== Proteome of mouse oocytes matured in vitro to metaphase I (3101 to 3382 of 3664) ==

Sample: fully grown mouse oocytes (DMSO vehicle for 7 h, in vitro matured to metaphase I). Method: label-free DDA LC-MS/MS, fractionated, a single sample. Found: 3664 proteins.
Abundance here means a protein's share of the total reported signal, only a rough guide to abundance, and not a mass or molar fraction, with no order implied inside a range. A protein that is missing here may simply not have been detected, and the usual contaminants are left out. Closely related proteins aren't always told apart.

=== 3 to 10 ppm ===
- 4-aminobutyrate aminotransferase, mitochondrial (Abat)
- ATP-binding cassette sub-family D member 1 (Abcd1)
- Adrenocortical dysplasia protein (Acd)
- Tartrate-resistant acid phosphatase type 5 (Acp5)
- Uncharacterized aarF domain-containing protein kinase 5 (Adck5)
- Aftiphilin (Aftph)
- Arf-GAP with GTPase, ANK repeat and PH domain-containing protein 3 (Agap3)
- Acylglycerol kinase, mitochondrial (Agk)
- 1-acyl-sn-glycerol-3-phosphate acyltransferase gamma (Agpat3)
- Alkaline phosphatase, germ cell type (Alpg)
- Anaphase-promoting complex subunit 1 (Anapc1)
- Anaphase-promoting complex subunit 4 (Anapc4)
- Anoctamin-6 (Ano6)
- Annexin A11 (Anxa11)
- Amyloid beta precursor protein binding family B member 1 (Apbb1)
- Brefeldin A-inhibited guanine nucleotide-exchange protein 2 (Arfgef2)
- Rho guanine nucleotide exchange factor 10-like protein (Arhgef10l)
- AT-rich interactive domain-containing protein 1B (Arid1b)
- Splicing regulator ARVCF (Arvcf)
- Arsenite methyltransferase (As3mt)
- Arf-GAP with SH3 domain, ANK repeat and PH domain-containing protein 1 (Asap1)
- Activating signal cointegrator 1 complex subunit 3 (Ascc3)
- Argininosuccinate lyase (Asl)
- BRISC and BRCA1-A complex member 2 (Babam2)
- Bcl-2-associated transcription factor 1 (Bclaf1)
- Bridge-like lipid transfer protein family member 1 (Bltp1)
- Serine hydrolase BPHL (Bphl)
- Calpastatin (Cast)
- Cell division cycle and apoptosis regulator protein 1 (Ccar1)
- Centrosomal protein CCDC61 (Ccdc61)
- Coiled-coil domain-containing protein 97 (Ccdc97)
- G2/mitotic-specific cyclin-B2 (Ccnb2)
- Hsp90 co-chaperone Cdc37-like 1 (Cdc37l1)
- Cadherin-17 (Cdh17)
- Mitochondrial tRNA methylthiotransferase CDK5RAP1 (Cdk5rap1)
- CDK5 regulatory subunit-associated protein 3 (Cdk5rap3)
- Cilia- and flagella-associated protein 36 (Cfap36)
- Cilia- and flagella-associated protein 410 (Cfap410)
- Chromodomain-helicase-DNA-binding protein 1-like (Chd1l)
- Chromodomain-helicase-DNA-binding protein 9 (Chd9)
- Calcium homeostasis endoplasmic reticulum protein (Cherp)
- N-chimaerin (Chn1)
- CBY1-interacting BAR domain-containing protein 1 (Cibar1)
- CLIP-associating protein 2 (Clasp2)
- Conserved oligomeric Golgi complex subunit 1 (Cog1)
- Collagen alpha-4(VI) chain (Col6a4)
- 2-methoxy-6-polyprenyl-1,4-benzoquinol methylase, mitochondrial (Coq5)
- Atypical kinase COQ8B, mitochondrial (Coq8b)
- Cytochrome c oxidase assembly protein COX16 homolog, mitochondrial (Cox16)
- Carboxypeptidase D (Cpd)
- Cleavage and polyadenylation specificity factor subunit 6 (Cpsf6)
- Peroxisomal carnitine O-octanoyltransferase (Crot)
- Cysteine and glycine-rich protein 2 (Csrp2)
- Protein CASP (Cux1)
- CWF19-like protein 1 (Cwf19l1)
- Cytohesin-3 (Cyth3)
- (E2-independent) E3 ubiquitin-conjugating enzyme FATS (D7Ertd443e)
- DDB1- and CUL4-associated factor 7 (Dcaf7)
- Discoidin, CUB and LCCL domain-containing protein 2 (Dcbld2)
- N(G),N(G)-dimethylarginine dimethylaminohydrolase 1 (Ddah1)
- Protein DEK (Dek)
- DENN domain-containing protein 10 (Dennd10)
- DENN domain-containing protein 3 (Dennd3)
- Protein diaphanous homolog 3 (Diaph3)
- Divergent protein kinase domain 1A (Dipk1a)
- DnaJ homolog subfamily B member 12 (Dnajb12)
- Dynamin-3 (Dnm3)
- Dedicator of cytokinesis protein 1 (Dock1)
- Protein ecdysoneless homolog (Ecd)
- Enoyl-CoA hydratase domain-containing protein 2, mitochondrial (Echdc2)
- ER degradation-enhancing alpha-mannosidase-like protein 3 (Edem3)
- Epsin-1 (Epn1)
- Epidermal growth factor receptor kinase substrate 8-like protein 3 (Eps8l3)
- Receptor tyrosine-protein kinase erbB-2 (Erbb2)
- General transcription and DNA repair factor IIH helicase subunit XPD (Ercc2)
- DNA excision repair protein ERCC-6-like (Ercc6l)
- Erlin-1 (Erlin1)
- Serine/threonine-protein kinase/endoribonuclease IRE1 (Ern1)
- Exocyst complex component 7 (Exoc7)
- Exocyst complex component 8 (Exoc8)
- Exosome complex component RRP40 (Exosc3)
- Constitutive coactivator of PPAR-gamma-like protein 1 (FAM120A)
- Protein FAM193A (Fam193a)
- Protein FAM50A (Fam50a)
- Protein FAM98B (Fam98b)
- FH1/FH2 domain-containing protein 3 (Fhod3)
- FIGNL1-interacting regulator of recombination and mitosis (Firrm)
- Inactive peptidyl-prolyl cis-trans isomerase FKBP6 (Fkbp6)
- FYN-binding protein 2 (Fyb2)
- Galactocerebrosidase (Galc)
- Polypeptide N-acetylgalactosaminyltransferase 2 (Galnt2)
- Transcriptional repressor p66 alpha (Gatad2a)
- Intron Large complex component GCFC2 (Gcfc2)
- GTP cyclohydrolase 1 (Gch1)
- Ganglioside-induced differentiation-associated protein 2 (Gdap2)
- ARF GTPase-activating protein GIT2 (Git2)
- Glycosyltransferase 8 domain-containing protein 1 (Glt8d1)
- Golgin subfamily A member 3 (Golga3)
- Aspartate aminotransferase, mitochondrial (Got2)
- Vasculin (Gpbp1)
- Golgi pH regulator (Gpr89)
- Glycogen synthase kinase-3 beta (Gsk3b)
- HAUS augmin-like complex subunit 4 (Haus4)
- HCLS1-associated protein X-1 (Hax1)
- E3 ubiquitin-protein ligase HERC2 (Herc2)
- Hexosaminidase D (Hexd)
- Heterogeneous nuclear ribonucleoprotein L-like (Hnrnpll)
- Heat shock factor 2-binding protein (Hsf2bp)
- Inositol monophosphatase 2 (Impa2)
- Inositol polyphosphate 5-phosphatase K (Inpp5k)
- E3 ubiquitin-protein ligase Itchy (Itch)
- Integrin alpha-1 (Itga1)
- Tyrosine-protein kinase JAK1 (Jak1)
- BTB/POZ domain-containing protein KCTD5 (Kctd5)
- BTB/POZ domain-containing protein KCTD9 (Kctd9)
- Lysine-specific histone demethylase 1A (Kdm1a)
- Kelch-like protein 22 (Klhl22)
- Ribosomal biogenesis protein LAS1L (Las1l)
- Galectin-8 (Lgals8)
- DNA ligase 3 (Lig3)
- LIM domain-containing protein 1 (Limd1)
- Lipoyl amidotransferase LIPT1, mitochondrial (Lipt1)
- Lipase maturation factor 1 (Lmf1)
- Lon protease homolog 2, peroxisomal (Lonp2)
- Lysophospholipid acyltransferase LPCAT4 (Lpcat4)
- Putative RNA-binding protein Luc7-like 2 (Luc7l2)
- Protein LZIC (Lzic)
- Amine oxidase [flavin-containing] A (Maoa)
- Mitogen-activated protein kinase kinase kinase 5 (Map3k5)
- Mitogen-activated protein kinase kinase kinase kinase 2 (Map4k2)
- N6-Methyl-AMP deaminase (Mapda)
- C-Jun-amino-terminal kinase-interacting protein 3 (Mapk8ip3)
- Membrane-bound glycerophospholipid O-acyltransferase 2 (Mboat2)
- Methylcrotonoyl-CoA carboxylase beta chain, mitochondrial (Mccc2)
- Mini-chromosome maintenance complex-binding protein (Mcmbp)
- Calcium uniporter regulatory subunit MCUb, mitochondrial (Mcub)
- Methionine aminopeptidase 1D, mitochondrial (Metap1d)
- Mitochondrial intermediate peptidase (Mipep)
- DNA mismatch repair protein Mlh1 (Mlh1)
- Multiple PDZ domain protein (Mpdz)
- Large ribosomal subunit protein uL13m (Mrpl13)
- Large ribosomal subunit protein uL16m (Mrpl16)
- Large ribosomal subunit protein bL21m (Mrpl21)
- Large ribosomal subunit protein mL38 (Mrpl38)
- Large ribosomal subunit protein mL45 (Mrpl45)
- Large ribosomal subunit protein mL46 (Mrpl46)
- Large ribosomal subunit protein mL49 (Mrpl49)
- Large ribosomal subunit protein bL9m (Mrpl9)
- Protein misato homolog 1 (Msto1)
- NADH-ubiquinone oxidoreductase chain 5 (Mtnd5)
- Microsomal triglyceride transfer protein large subunit (Mttp)
- Myelin expression factor 2 (Myef2)
- Unconventional myosin-Id (Myo1d)
- Rab effector MyRIP (Myrip)
- Next to BRCA1 gene 1 protein (Nbr1)
- NADH dehydrogenase (ubiquinone) complex I, assembly factor 6 (Ndufaf6)
- NADH dehydrogenase [ubiquinone] 1 beta subcomplex subunit 4 (Ndufb4)
- E3 ubiquitin-protein ligase NEDD4 (Nedd4)
- Neurofibromin (Nf1)
- Ninjurin-1 (Ninj1)
- Nitric oxide synthase 1 (Nos1)
- FMR1-interacting protein NUFIP2 (Nufip2)
- Nuclear pore complex protein Nup50 (Nup50)
- Prolyl 3-hydroxylase OGFOD1 (Ogfod1)
- S-acyl fatty acid synthase thioesterase, medium chain (Olah)
- OTU domain-containing protein 4 (Otud4)
- Protein-arginine deiminase type-2 (Padi2)
- Palladin (Palld)
- Poly(A) polymerase alpha (Papola)
- PCI domain-containing protein 2 (Pcid2)
- Choline-phosphate cytidylyltransferase A (Pcyt1a)
- Dual specificity calcium/calmodulin-dependent 3',5'-cyclic nucleotide phosphodiesterase 1B (Pde1b)
- [Pyruvate dehydrogenase (acetyl-transferring)] kinase isozyme 1, mitochondrial (Pdk1)
- GPI ethanolamine phosphate transferase 3, catalytic subunit (Pigo)
- Phosphatidylinositol 4-phosphate 5-kinase type-1 gamma (Pip5k1c)
- Perilipin-2 (Plin2)
- Phospholipid scramblase 1 (Plscr1)
- Plexin-A2 (Plxna2)
- Protein POF1B (Pof1b)
- DNA-directed RNA polymerases I, II, and III subunit RPABC1 (Polr2e)
- DNA-directed RNA polymerase II subunit RPB9 (Polr2i)
- Liprin-beta-1 (Ppfibp1)
- Peptidyl-prolyl cis-trans isomerase C (Ppic)
- Serine/threonine-protein phosphatase 4 regulatory subunit 3A (Ppp4r3a)
- Prolyl endopeptidase (Prep)
- Protein arginine N-methyltransferase 3 (Prmt3)
- Receptor-type tyrosine-protein phosphatase alpha (Ptpra)
- Receptor-type tyrosine-protein phosphatase gamma (Ptprg)
- Peroxidasin homolog (Pxdn)
- Uncharacterized protein KIAA0930 homolog (Q3UE31)
- Ras-related protein Rab-39B (Rab39b)
- Rab5 GDP/GTP exchange factor (Rabgef1)
- Rab-like protein 6 (Rabl6)
- RNA-binding protein Raly (Raly)
- Ras-related protein Rap-2a (Rap2a)
- RNA-binding protein 27 (Rbm27)
- RNA-binding protein 44 (Rbm44)
- Regulator of chromosome condensation (Rcc1)
- RAB7A-interacting MON1-CCZ1 complex subunit 1 (Rimoc1)
- Receptor-interacting serine/threonine-protein kinase 2 (Ripk2)
- RING finger protein 17 (Rnf17)
- E3 ubiquitin-protein ligase RNF216 (Rnf216)
- Pseudouridylate synthase RPUSD2 (Rpusd2)
- Ras-related protein R-Ras (Rras)
- SAP domain-containing ribonucleoprotein (Sarnp)
- Serine--tRNA ligase, mitochondrial (Sars2)
- Protein transport protein Sec61 subunit alpha isoform 2 (Sec61a2)
- Selenocysteine insertion sequence-binding protein 2-like (Secisbp2l)
- Septin-9 (Septin9)
- Splicing factor 1 (Sf1)
- Sideroflexin-4 (Sfxn4)
- Small G protein signaling modulator 3 (Sgsm3)
- Paired amphipathic helix protein Sin3b (Sin3b)
- SKA complex subunit 1 (Ska1)
- Solute carrier family 12 member 2 (Slc12a2)
- Neutral amino acid transporter A (Slc1a4)
- Mitochondrial thiamine pyrophosphate carrier (Slc25a19)
- SWI/SNF-related matrix-associated actin-dependent regulator of chromatin subfamily D member 2 (Smarcd2)
- Serine/threonine-protein kinase SMG1 (Smg1)
- U2 small nuclear ribonucleoprotein B'' (Snrpb2)
- SNW domain-containing protein 1 (Snw1)
- SPRY domain-containing protein 4 (Spryd4)
- Serine palmitoyltransferase 1 (Sptlc1)
- Sorcin (Sri)
- Serine/arginine repetitive matrix protein 1 (Srrm1)
- Signal transducing adapter molecule 2 (Stam2)
- CST complex subunit STN1 (Stn1)
- Steryl-sulfatase (Sts)
- Syntaxin-16 (Stx16)
- Tyrosine-protein kinase STYK1 (Styk1)
- SUN domain-containing protein 1 (Sun1)
- Transcription elongation factor SPT5 (Supt5h)
- Synaptotagmin-like protein 2 (Sytl2)
- Translational activator of cytochrome c oxidase 1 (Taco1)
- Transport and Golgi organization 2 homolog (Tango2)
- Threonine--tRNA ligase, mitochondrial (Tars2)
- TBC1 domain family member 23 (Tbc1d23)
- FAST kinase domain-containing protein 4 (Tbrg4)
- Ribosome quality control complex subunit TCF25 (Tcf25)
- ATP-dependent RNA helicase TDRD9 (Tdrd9)
- Telomerase protein component 1 (Tep1)
- Transmembrane protein 214 (Tmem214)
- Thioredoxin-related transmembrane protein 4 (Tmx4)
- DNA topoisomerase 2-binding protein 1 (Topbp1)
- E3 ubiquitin/ISG15 ligase TRIM25 (Trim25)
- Tuberin (Tsc2)
- Tetraspanin-9 (Tspan9)
- Tetratricopeptide repeat protein 17 (Ttc17)
- Tetratricopeptide repeat protein 19, mitochondrial (Ttc19)
- Tetratricopeptide repeat protein 39A (Ttc39a)
- Thioredoxin domain-containing protein 11 (Txndc11)
- Thioredoxin domain-containing protein 15 (Txndc15)
- S-adenosyl-L-methionine-dependent tRNA 4-demethylwyosine synthase TYW1 (Tyw1)
- UDP-N-acetylhexosamine pyrophosphorylase-like protein 1 (Uap1l1)
- NEDD8-activating enzyme E1 catalytic subunit (Uba3)
- Ubiquitin-conjugating enzyme E2 W (Ube2w)
- Ubiquitin-like protein 7 (Ubl7)
- Upstream-binding protein 1 (Ubp1)
- E3 ubiquitin-protein ligase UBR5 (Ubr5)
- Putative E3 ubiquitin-protein ligase UBR7 (Ubr7)
- UBX domain-containing protein 2B (Ubxn2b)
- UBX domain-containing protein 6 (Ubxn6)
- Serine/threonine-protein kinase ULK1 (Ulk1)
- Ubiquitin carboxyl-terminal hydrolase 10 (Usp10)
- Ubiquitin carboxyl-terminal hydrolase 16 (Usp16)
- Ubiquitin carboxyl-terminal hydrolase 34 (Usp34)
- Ubiquitin carboxyl-terminal hydrolase 38 (Usp38)
- Ubiquitin carboxyl-terminal hydrolase 39 (Usp39)
- Protein virilizer homolog (Virma)
- Serine/threonine-protein kinase VRK1 (Vrk1)
- Actin-binding protein WASF1 (Wasf1)
- WASH complex subunit 3 (Washc3)
- WD repeat domain phosphoinositide-interacting protein 3 (Wdr45b)
- Methylosome protein WDR77 (Wdr77)
- WD repeat-containing protein 91 (Wdr91)
- ATPase WRNIP1 (Wrnip1)
- Xaa-Pro aminopeptidase 3 (Xpnpep3)
- DNA repair protein XRCC1 (Xrcc1)
- Tyrosine-protein kinase Yes (Yes1)
- 3'-5' RNA helicase YTHDC2 (Ythdc2)
- YTH domain-containing family protein 1 (Ythdf1)
- Zinc finger MYND domain-containing protein 10 (Zmynd10)